**Caenorhabditis elegans Small ribosomal subunit protein eS21 (rps-21)**

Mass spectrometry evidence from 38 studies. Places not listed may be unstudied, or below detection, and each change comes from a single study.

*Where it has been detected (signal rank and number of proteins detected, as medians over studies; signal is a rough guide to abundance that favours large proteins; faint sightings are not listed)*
whole organism — #110 of 3800 (7 studies, 78 to 1100)
adult worm — #80 of 2100 (1 study)
gonad — #140 of 2500 (1 study)
whole body — #220 of 4900 (10 studies, middle half 130 to 320)
L4 larva — #210 of 3800 (2 studies, 190 to 220)
intestine — #190 of 2100 (1 study)
embryo — #240 of 1900 (1 study)
larva — #340 of 3300 (1 study)
germline — #180 of 720 (1 study)
whole animal — #520 of 4700 (4 studies, 260 to 1500)
dauer larva — #500 of 3100 (1 study)
whole worm — #380 of 1400 (1 study)
young adult — #550 of 3000 (4 studies, 400 to 1100)
gravid adult — #850 of 3400 (1 study)

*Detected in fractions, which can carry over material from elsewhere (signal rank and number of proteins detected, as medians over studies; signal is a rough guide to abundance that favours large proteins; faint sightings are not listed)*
whole animal, polysomes — #64 of 2900 (1 study)
larva, soluble fraction — #47 of 790 (1 study)
L4 larva, mitochondria — #290 of 5900 (1 study)
whole animal, insoluble fraction — #290 of 3900 (1 study)
whole-animal lysate, soluble fraction — #380 of 4000 (1 study)

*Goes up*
L3 larvae (exiting dauer) vs dauer larvae — whole daf-2(e1370) mutant Caenorhabditis elegans larvae — 1.8x (n=3)
added Hsp17 vs no added chaperone — soluble fraction of lysate from non-synchronized hsp-17 deletion Caenorhabditis elegans heated at 37 °C — 1.7x (n=4)
day 5 vs day 1 of adulthood, wild type — whole adult C. elegans worms — 1.6x (n=4)
daf-2(e1370) vs wild type, both at day 15 of adulthood — whole adult C. elegans worms — 1.9x (n=4)

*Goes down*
adult day 10 vs adult day 1 — single whole adult Caenorhabditis elegans worms — 2.2x (n=10)
adult day 5 vs adult day 1 — single whole adult Caenorhabditis elegans worms — 2.1x (n=11)
day 6 vs day 0, wild type — insoluble protein aggregates from Caenorhabditis elegans — 3.2x (n=3)
added Sip1 vs no added chaperone — insoluble fraction of lysate from non-synchronized hsp-17 deletion Caenorhabditis elegans heated at 37 °C — 4.7x (n=4)
day 15 vs day 1 of adulthood, wild type — whole adult C. elegans worms — 1.7x (n=4)
tif-1A RNAi vs control RNAi at adult day 12 — whole adult Caenorhabditis elegans worms fed E. coli HT115 — 1.9x (n=5)
adult day 12 vs adult day 2, both control RNAi — whole adult Caenorhabditis elegans worms fed E. coli HT115 — 1.9x (n=5)

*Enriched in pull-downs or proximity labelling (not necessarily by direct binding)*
TEBP-2::GFP IP vs untagged N2 IP — anti-GFP immunoprecipitates from extracts of Caenorhabditis elegans embryos — 2.3x (n=4, technical repeats)
MSTR-1::TurboID pull-down vs wild-type N2 (no TurboID) — streptavidin pull-downs from L4-stage Caenorhabditis elegans worms grown on OP50 with biotin at 25 C — 8.8x (n=3)
TurboID::PRG-1 pull-down vs TurboID::PIE-1 3'UTR control — TurboID proximity-labelling pull-downs from adult Caenorhabditis elegans — 3.3x (n=3)
TurboID::NPP-14 pull-down vs TurboID::PIE-1 3'UTR control — TurboID proximity-labelling pull-downs from adult Caenorhabditis elegans — 3.8x (n=3)